Title: Protein abundance in flash-frozen Escherichia coli K-12 MG1655 cells grown in LB [1-362 of 1087]

Escherichia coli K-12 MG1655, the standard laboratory reference strain, was grown in LB broth to late exponential or early stationary phase. The cell pellet was flash frozen in liquid nitrogen, then broken by bead-beating and extracted in a urea, thiourea and zwitterionic detergent buffer. Proteins were identified and quantified by label-free shotgun proteomics. This is the conventional preparation against which freeze-drying the pellet was compared.

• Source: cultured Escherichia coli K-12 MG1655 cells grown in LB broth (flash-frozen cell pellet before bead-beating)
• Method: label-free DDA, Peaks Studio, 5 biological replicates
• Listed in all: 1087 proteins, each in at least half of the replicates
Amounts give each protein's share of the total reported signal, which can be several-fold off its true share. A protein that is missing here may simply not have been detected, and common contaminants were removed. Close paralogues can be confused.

Elongation factor Tu 1 (tufA): 12%; Maltodextrin phosphorylase (malP): 3.4%; Small ribosomal subunit protein bS1 (rpsA): 3.1%; Pyruvate dehydrogenase E1 component (aceE): 2.5%; Formate acetyltransferase 1 (pflB): 2.2%; Outer membrane protein A (ompA): 1.4%; Autonomous glycyl radical cofactor (grcA): 1.3%; Small ribosomal subunit protein uS2 (rpsB): 1.3%; Glyceraldehyde-3-phosphate dehydrogenase A (gapA): 1.2%; Fructose-bisphosphate aldolase class 2 (fbaA): 1.2%; DNA-directed RNA polymerase subunit alpha (rpoA): 1.2%; Chaperone protein DnaK (dnaK): 1.1%; Small ribosomal subunit protein bS6 (rpsF): 1.1%; Dihydrolipoyl dehydrogenase (lpdA): 1%; Bifunctional aldehyde-alcohol dehydrogenase AdhE (adhE): 1%; Elongation factor Ts (tsf): 0.98%; Maltose/maltodextrin-binding periplasmic protein (malE): 0.92%; Elongation factor G (fusA): 0.82%; Phosphoenolpyruvate carboxylase (ppc): 0.79%; ATP synthase subunit alpha (atpA): 0.77%; Large ribosomal subunit protein uL13 (rplM): 0.76%; Dihydrolipoyllysine-residue acetyltransferase component of pyruvate dehydrogenase complex (aceF): 0.75%; ATP synthase subunit beta (atpD): 0.74%; Enolase (eno): 0.73%; DNA-directed RNA polymerase subunit beta' (rpoC): 0.72%.
Inorganic pyrophosphatase (ppa): 0.69%; D-tagatose-1,6-bisphosphate aldolase subunit GatZ (gatZ): 0.69%; D-tagatose-1,6-bisphosphate aldolase subunit GatY (gatY): 0.68%; Cold shock-like protein CspE (cspE): 0.65%; DNA-directed RNA polymerase subunit beta (rpoB): 0.64%; Superoxide dismutase [Fe] (sodB): 0.63%; Small ribosomal subunit protein bS16 (rpsP): 0.62%; Alkyl hydroperoxide reductase C (ahpC): 0.62%; Translation initiation factor IF-2 (infB): 0.58%; Large ribosomal subunit protein bL12 (rplL): 0.57%; 2-oxoglutarate dehydrogenase E1 component (sucA): 0.56%; Small ribosomal subunit protein uS15 (rpsO): 0.54%; Transketolase 1 (tktA): 0.54%; Isocitrate dehydrogenase [NADP] (icd): 0.53%; Small ribosomal subunit protein uS17 (rpsQ): 0.53%; Large ribosomal subunit protein uL5 (rplE): 0.5%; Large ribosomal subunit protein uL6 (rplF): 0.5%; Acetate kinase (ackA): 0.5%; Cytosol non-specific dipeptidase (pepD): 0.49%; Glutamate--tRNA ligase (gltX): 0.46%; DNA protection during starvation protein (dps): 0.46%; Isoleucine--tRNA ligase (ileS): 0.45%; 6-phosphogluconate dehydrogenase, decarboxylating (gnd): 0.42%; Small ribosomal subunit protein uS8 (rpsH): 0.41%; Threonine--tRNA ligase (thrS): 0.4%.
Large ribosomal subunit protein uL22 (rplV): 0.39%; Cysteine synthase A (cysK): 0.37%; Chaperone protein ClpB (clpB): 0.37%; Glucose-6-phosphate isomerase (pgi): 0.36%; Phosphocarrier protein HPr (ptsH): 0.36%; Glutamine--fructose-6-phosphate aminotransferase [isomerizing] (glmS): 0.36%; Inosine-5'-monophosphate dehydrogenase (guaB): 0.35%; 2,3-bisphosphoglycerate-dependent phosphoglycerate mutase (gpmA): 0.34%; Triosephosphate isomerase (tpiA): 0.33%; Large ribosomal subunit assembly factor BipA (bipA): 0.33%; S-adenosylmethionine synthase (metK): 0.32%; Chaperone protein HtpG (htpG): 0.3%; Proline--tRNA ligase (proS): 0.3%; Large ribosomal subunit protein uL1 (rplA): 0.3%; Large ribosomal subunit protein uL24 (rplX): 0.29%; Aminopeptidase N (pepN): 0.29%; GMP synthase [glutamine-hydrolyzing] (guaA): 0.29%; 2,3-bisphosphoglycerate-independent phosphoglycerate mutase (gpmI): 0.28%; Chaperonin GroEL (groEL): 0.28%; Fumarate reductase flavoprotein subunit (frdA): 0.28%; Succinate dehydrogenase flavoprotein subunit (sdhA): 0.28%; Serine--tRNA ligase (serS): 0.28%; Phosphopentomutase (deoB): 0.28%; Bacterial non-heme ferritin (ftnA): 0.27%; Lysine--tRNA ligase, heat inducible (lysU): 0.27%.
CTP synthase (pyrG): 0.27%; Glycine dehydrogenase (decarboxylating) (gcvP): 0.27%; Small ribosomal subunit protein uS11 (rpsK): 0.27%; Small ribosomal subunit protein uS10 (rpsJ): 0.27%; Aerobic respiration control protein ArcA (arcA): 0.26%; Flavodoxin 1 (fldA): 0.26%; Phosphoenolpyruvate-protein phosphotransferase (ptsI): 0.26%; PTS system galactitol-specific EIIA component (gatA): 0.26%; Large ribosomal subunit protein uL30 (rpmD): 0.26%; Ribose import binding protein RbsB (rbsB): 0.25%; Large ribosomal subunit protein uL10 (rplJ): 0.25%; Peptidyl-prolyl cis-trans isomerase B (ppiB): 0.25%; Biosynthetic arginine decarboxylase (speA): 0.24%; Adenylosuccinate synthetase (purA): 0.24%; NADH-quinone oxidoreductase subunit G (nuoG): 0.24%; Glutamine--tRNA ligase (glnS): 0.23%; DNA gyrase subunit B (gyrB): 0.23%; Large ribosomal subunit protein bL25 (rplY): 0.23%; Alanine--tRNA ligase (alaS): 0.23%; ATP synthase epsilon chain (atpC): 0.23%; Aconitate hydratase B (acnB): 0.23%; Phosphate acetyltransferase (pta): 0.22%; Ribonuclease E (rne): 0.22%; Aspartate--tRNA ligase (aspS): 0.22%; dTDP-glucose 4,6-dehydratase 1 (rfbB): 0.22%.
Pyruvate kinase I (pykF): 0.21%; Glycine--tRNA ligase beta subunit (glyS): 0.21%; Small ribosomal subunit protein uS19 (rpsS): 0.21%; Ferric uptake regulation protein (fur): 0.21%; ATP-dependent Clp protease proteolytic subunit (clpP): 0.21%; Universal stress protein UP12 (uspG): 0.21%; Cold shock protein CspA (cspA): 0.21%; Protein translocase subunit SecA (secA): 0.21%; 3-oxoacyl-[acyl-carrier-protein] synthase 1 (fabB): 0.21%; Cell division protein ZapB (zapB): 0.2%; Lysine--tRNA ligase (lysS): 0.2%; Nucleoside-specific channel-forming protein Tsx (tsx): 0.2%; Ribosome-associated inhibitor A (raiA): 0.2%; Phosphoenolpyruvate carboxykinase (ATP) (pckA): 0.2%; Trigger factor (tig): 0.2%; Biotin carboxylase (accC): 0.2%; Universal stress protein A (uspA): 0.2%; ATP-dependent 6-phosphofructokinase isozyme 1 (pfkA): 0.19%; Large ribosomal subunit protein bL9 (rplI): 0.19%; Periplasmic oligopeptide-binding protein OppA (oppA): 0.19%; Transcription termination factor Rho (rho): 0.19%; Transcription termination/antitermination protein NusA (nusA): 0.19%; Pyruvate kinase II (pykA): 0.19%; Phosphoglycerate kinase (pgk): 0.18%; Large ribosomal subunit protein bL32 (rpmF): 0.18%.
DNA gyrase subunit A (gyrA): 0.18%; Leucine--tRNA ligase (leuS): 0.18%; Polyribonucleotide nucleotidyltransferase (pnp): 0.18%; Respiratory nitrate reductase 1 alpha chain (narG): 0.18%; Malonyl CoA-acyl carrier protein transacylase (fabD): 0.18%; ATP synthase gamma chain (atpG): 0.18%; NADH-quinone oxidoreductase subunit C/D (nuoC): 0.18%; NADH-quinone oxidoreductase subunit E (nuoE): 0.17%; Outer membrane protein W (ompW): 0.17%; Respiratory nitrate reductase 2 alpha chain (narZ): 0.17%; ATP-dependent protease ATPase subunit HslU (hslU): 0.17%; Small ribosomal subunit protein uS5 (rpsE): 0.16%; Serine hydroxymethyltransferase (glyA): 0.16%; 4-alpha-glucanotransferase (malQ): 0.16%; Valine--tRNA ligase (valS): 0.16%; Phenylalanine--tRNA ligase beta subunit (pheT): 0.15%; Large ribosomal subunit protein bL19 (rplS): 0.15%; Large ribosomal subunit protein uL4 (rplD): 0.15%; Glycerol kinase (glpK): 0.14%; Cell division protein FtsZ (ftsZ): 0.14%; Enoyl-[acyl-carrier-protein] reductase [NADH] FabI (fabI): 0.14%; PTS system glucose-specific EIIA component (crr): 0.14%; Purine nucleoside phosphorylase DeoD-type (deoD): 0.14%; Putative glucose-6-phosphate 1-epimerase (yeaD): 0.14%; Cell shape-determining protein MreB (mreB): 0.14%.
Outer membrane porin C (ompC): 0.14%; RNA-binding protein YhbY (yhbY): 0.13%; Transaldolase B (talB): 0.13%; Small ribosomal subunit protein uS7 (rpsG): 0.13%; Maltose/maltodextrin import ATP-binding protein MalK (malK): 0.13%; Energy-dependent translational throttle protein EttA (ettA): 0.13%; Phosphoglucomutase (pgm): 0.13%; PTS system galactitol-specific EIIB component (gatB): 0.13%; Transcription termination/antitermination protein NusG (nusG): 0.13%; Glutamine synthetase (glnA): 0.13%; Thioredoxin reductase (trxB): 0.13%; Macrodomain Ori protein (maoP): 0.13%; Curved DNA-binding protein (cbpA): 0.12%; Citrate synthase (gltA): 0.12%; Asparagine--tRNA ligase (asnS): 0.12%; DNA-binding transcriptional dual regulator CRP (crp): 0.12%; Aspartate ammonia-lyase (aspA): 0.12%; DNA-binding protein H-NS (hns): 0.12%; tRNA sulfurtransferase (thiI): 0.12%; Trehalose-6-phosphate hydrolase (treC): 0.11%; Dye-decolorizing peroxidase YfeX (yfeX): 0.11%; Tyrosine--tRNA ligase (tyrS): 0.11%; Acetyl-coenzyme A carboxylase carboxyl transferase subunit alpha (accA): 0.11%; PTS system mannose-specific EIIAB component (manX): 0.11%; UPF0304 protein YfbU (yfbU): 0.11%.
RNA chaperone ProQ (proQ): 0.11%; Thiol peroxidase (tpx): 0.11%; Succinate--CoA ligase [ADP-forming] subunit alpha (sucD): 0.11%; Formyl-CoA:oxalate CoA-transferase (frc): 0.1%; Lon protease (lon): 0.1%; 3-hydroxyacyl-[acyl-carrier-protein] dehydratase FabZ (fabZ): 0.1%; Translation initiation factor IF-1 (infA): 0.1%; Uracil phosphoribosyltransferase (upp): 0.1%; Adenylate kinase (adk): 0.098%; 2-dehydro-3-deoxyphosphooctonate aldolase (kdsA): 0.098%; Glucans biosynthesis protein G (mdoG): 0.097%; Cysteine--tRNA ligase (cysS): 0.096%; Large ribosomal subunit protein uL18 (rplR): 0.096%; Outer membrane protein Slp (slp): 0.094%; ATP-dependent Clp protease ATP-binding subunit ClpA (clpA): 0.092%; DNA-directed RNA polymerase subunit omega (rpoZ): 0.092%; Ribosomal small subunit pseudouridine synthase A (rsuA): 0.091%; Cold shock-like protein CspC (cspC): 0.091%; Tryptophan--tRNA ligase (trpS): 0.088%; DNA polymerase I (polA): 0.088%; Dihydrolipoyllysine-residue succinyltransferase component of 2-oxoglutarate dehydrogenase complex (sucB): 0.088%; 3-oxoacyl-[acyl-carrier-protein] synthase 2 (fabF): 0.088%; Lipoyl synthase (lipA): 0.088%; NAD-dependent malic enzyme (maeA): 0.088%; 2,3,4,5-tetrahydropyridine-2,6-dicarboxylate N-succinyltransferase (dapD): 0.087%.
Phosphoheptose isomerase (gmhA): 0.086%; Stringent starvation protein A (sspA): 0.086%; S-ribosylhomocysteine lyase (luxS): 0.086%; Adenylosuccinate lyase (purB): 0.086%; 1,4-dihydroxy-2-naphthoyl-CoA synthase (menB): 0.085%; ATP-dependent RNA helicase DeaD (deaD): 0.084%; Carbonic anhydrase 2 (can): 0.084%; Malate dehydrogenase (mdh): 0.084%; Outer membrane protein X (ompX): 0.083%; Tryptophanase (tnaA): 0.082%; Methionine--tRNA ligase (metG): 0.081%; Universal stress protein D (uspD): 0.08%; Cytochrome bo(3) ubiquinol oxidase subunit 1 (cyoB): 0.08%; Soluble pyridine nucleotide transhydrogenase (sthA): 0.079%; UPF0227 protein YcfP (ycfP): 0.079%; Oxygen-insensitive NAD(P)H nitroreductase (nfsB): 0.078%; Aminomethyltransferase (gcvT): 0.077%; Bifunctional protein GlmU (glmU): 0.075%; Ribonucleoside-diphosphate reductase 1 subunit alpha (nrdA): 0.075%; Glucokinase (glk): 0.075%; Methylglyoxal synthase (mgsA): 0.073%; Carbon storage regulator (csrA): 0.072%; ATP-dependent RNA helicase RhlB (rhlB): 0.072%; Large ribosomal subunit protein uL29 (rpmC): 0.071%; GTP cyclohydrolase 1 (folE): 0.071%.
Aspartate aminotransferase (aspC): 0.071%; Large ribosomal subunit protein bL31 (rpmE): 0.07%; Phenylalanine--tRNA ligase alpha subunit (pheS): 0.07%; Small ribosomal subunit protein uS13 (rpsM): 0.07%; S-(hydroxymethyl)glutathione dehydrogenase (frmA): 0.069%; ATP-dependent Clp protease ATP-binding subunit ClpX (clpX): 0.068%; Thiosulfate sulfurtransferase YnjE (ynjE): 0.068%; Type II NADH:quinone oxidoreductase (ndh): 0.067%; Ubiquinone biosynthesis O-methyltransferase (ubiG): 0.067%; Integration host factor subunit beta (ihfB): 0.067%; Methionine aminopeptidase (map): 0.066%; Glutamate-1-semialdehyde 2,1-aminomutase (hemL): 0.066%; Osmotically-inducible putative lipoprotein OsmE (osmE): 0.066%; Xanthine-guanine phosphoribosyltransferase (gpt): 0.066%; Transcriptional repressor MprA (mprA): 0.065%; Mannitol-1-phosphate 5-dehydrogenase (mtlD): 0.064%; Pyridoxine 5'-phosphate synthase (pdxJ): 0.063%; dTDP-4-dehydrorhamnose reductase (rfbD): 0.063%; Arginine--tRNA ligase (argS): 0.063%; Universal stress protein E (uspE): 0.062%; Met repressor (metJ): 0.062%; D-alanyl-D-alanine carboxypeptidase DacA (dacA): 0.062%; Glutathione reductase (gor): 0.061%; Periplasmic chaperone PpiD (ppiD): 0.061%; Cell division protein DamX (damX): 0.06%.
Uncharacterized protein YggE (yggE): 0.059%; Aspartate--ammonia ligase (asnA): 0.058%; Modulator of FtsH protease HflK (hflK): 0.058%; Transcription elongation factor GreA (greA): 0.058%; Uridine phosphorylase (udp): 0.058%; Alkyl hydroperoxide reductase subunit F (ahpF): 0.058%; Peptidyl-prolyl cis-trans isomerase A (ppiA): 0.057%; Acid stress chaperone HdeA (hdeA): 0.057%; Uncharacterized protein YccJ (yccJ): 0.056%; tRNA-specific 2-thiouridylase MnmA (mnmA): 0.056%; Protein YhgF (yhgF): 0.056%; Bacterioferritin (bfr): 0.056%; NADP-dependent malic enzyme (maeB): 0.056%; Cysteine desulfurase IscS (iscS): 0.055%; Quinone-dependent D-lactate dehydrogenase (dld): 0.055%; S-adenosylmethionine decarboxylase proenzyme (speD): 0.055%; UDP-N-acetylmuramate--L-alanyl-gamma-D-glutamyl-meso-2,6-diaminoheptandioate ligase (mpl): 0.055%; Respiratory nitrate reductase 1 beta chain (narH): 0.054%; Pyruvate dehydrogenase [ubiquinone] (poxB): 0.054%; Ribosomal protein uS12 methylthiotransferase RimO (rimO): 0.053%; Modulator of FtsH protease HflC (hflC): 0.053%; RNA polymerase sigma factor RpoD (rpoD): 0.053%; Histidine--tRNA ligase (hisS): 0.053%; Small ribosomal subunit protein uS4 (rpsD): 0.053%; L-threonine dehydratase catabolic TdcB (tdcB): 0.053%.
Ribonucleoside-diphosphate reductase 1 subunit beta (nrdB): 0.053%; Putative ABC transporter arginine-binding protein 2 (artI): 0.052%; Bifunctional glutathionylspermidine synthetase/amidase (gss): 0.052%; Glutamate synthase [NADPH] large chain (gltB): 0.052%; Catalase-peroxidase (katG): 0.052%; Fructose-1,6-bisphosphatase class 1 (fbp): 0.051%; 5-methyltetrahydropteroyltriglutamate--homocysteine methyltransferase (metE): 0.051%; Ribonuclease 3 (rnc): 0.051%; RNA polymerase-binding transcription factor DksA (dksA): 0.051%; Septum site-determining protein MinD (minD): 0.051%; Glycerophosphodiester phosphodiesterase, periplasmic (glpQ): 0.051%; Z-ring associated protein G (zapG): 0.05%; Cyclopropane-fatty-acyl-phospholipid synthase (cfa): 0.05%; Xaa-Pro dipeptidase (pepQ): 0.05%; Pyruvate formate-lyase 1-activating enzyme (pflA): 0.05%; Ribulose-phosphate 3-epimerase (rpe): 0.05%; Aerobic glycerol-3-phosphate dehydrogenase (glpD): 0.05%; Iron-sulfur cluster carrier protein (mrp): 0.049%; Ribosome-recycling factor (frr): 0.049%; Protease 7 (ompT): 0.049%; Nus factor SuhB (suhB): 0.048%; tRNA-2-methylthio-N(6)-dimethylallyladenosine synthase (miaB): 0.047%; Thioredoxin 1 (trxA): 0.047%; Aspartate-semialdehyde dehydrogenase (asd): 0.047%; Transcription-repair-coupling factor (mfd): 0.047%.
6-phosphogluconolactonase (pgl): 0.046%; Cell division protein ZipA (zipA): 0.046%; Isocitrate lyase (aceA): 0.046%; Threonine synthase (thrC): 0.046%; Fumarate hydratase class I, aerobic (fumA): 0.045%; Bifunctional protein FolD (folD): 0.045%; RNA polymerase-associated protein RapA (rapA): 0.045%; Ribose-phosphate pyrophosphokinase (prs): 0.045%; Peptide chain release factor RF3 (prfC): 0.045%; 2-amino-3-ketobutyrate coenzyme A ligase (kbl): 0.044%; UDP-N-acetylmuramoyl-L-alanyl-D-glutamate--2,6-diaminopimelate ligase (murE): 0.044%; Oxalyl-CoA decarboxylase (oxc): 0.044%; Glyoxalase ElbB (elbB): 0.044%; Beta-ketoacyl-[acyl-carrier-protein] synthase III (fabH): 0.044%; D-lactate dehydrogenase (ldhA): 0.044%; Aldehyde reductase YahK (yahK): 0.043%; Ribosomal silencing factor RsfS (rsfS): 0.042%; Thymidine phosphorylase (deoA): 0.042%; Malate synthase A (aceB): 0.042%; Peptidase T (pepT): 0.041%; NADP-dependent 3-hydroxy acid dehydrogenase YdfG (ydfG): 0.041%; Peroxiredoxin Bcp (bcp): 0.04%; Glutathione synthetase (gshB): 0.04%; Selenide, water dikinase (selD): 0.038%; GTPase Der (der): 0.038%.
dTDP-4-amino-4,6-dideoxygalactose transaminase (wecE): 0.038%; Glycerol-3-phosphate acyltransferase (plsB): 0.038%; Chromosome partition protein MukB (mukB): 0.038%; FKBP-type peptidyl-prolyl cis-trans isomerase FkpA (fkpA): 0.038%; Octaprenyl diphosphate synthase (ispB): 0.038%; RNA polymerase sigma factor RpoS (rpoS): 0.038%; Pantothenate synthetase (panC): 0.038%; ATP synthase subunit b (atpF): 0.037%; NADH-quinone oxidoreductase subunit F (nuoF): 0.037%; Uncharacterized metal-dependent hydrolase YcfH (ycfH): 0.036%; Transketolase 2 (tktB): 0.036%; Protein YdgA (ydgA): 0.036%; Glycine--tRNA ligase alpha subunit (glyQ): 0.035%; Methionyl-tRNA formyltransferase (fmt): 0.035%; LexA repressor (lexA): 0.034%; Peptide chain release factor RF2 (prfB): 0.034%; Outer membrane protein assembly factor BamA (bamA): 0.034%; Mannose-6-phosphate isomerase (manA): 0.034%; Protein UshA (ushA): 0.034%; Phosphoglucosamine mutase (glmM): 0.034%; 4-hydroxy-tetrahydrodipicolinate reductase (dapB): 0.034%; 4-hydroxy-tetrahydrodipicolinate synthase (dapA): 0.033%; Inducible lysine decarboxylase (cadA): 0.033%; Erythronate-4-phosphate dehydrogenase (pdxB): 0.033%; Probable pyruvate-flavodoxin oxidoreductase (ydbK): 0.033%.
Recombination-associated protein RdgC (rdgC): 0.032%; GTPase Era (era): 0.032%; DNA topoisomerase 1 (topA): 0.031%; D-galactose/methyl-galactoside binding periplasmic protein MglB (mglB): 0.031%; Cytochrome bo(3) ubiquinol oxidase subunit 2 (cyoA): 0.031%; Galactitol 1-phosphate 5-dehydrogenase (gatD): 0.031%; Fumarate hydratase class I, anaerobic (fumB): 0.03%; Glycogen phosphorylase (glgP): 0.03%; Large ribosomal subunit protein uL2 (rplB): 0.03%; dTDP-4-dehydrorhamnose 3,5-epimerase (rfbC): 0.03%; D-alanyl-D-alanine carboxypeptidase DacC (dacC): 0.03%; Regulator of ribonuclease activity B (rraB): 0.03%.

The top of the list mixes the translation machinery, led by elongation factor Tu and ribosomal protein bS1, with glycolytic and pyruvate dehydrogenase enzymes. Formate acetyltransferase, its radical cofactor GrcA and AdhE rank high, consistent with fermentative metabolism in a dense culture where oxygen is falling. Maltodextrin phosphorylase, second only to elongation factor Tu, and the maltose-binding protein are also prominent, consistent with induction of the maltose system during growth in LB.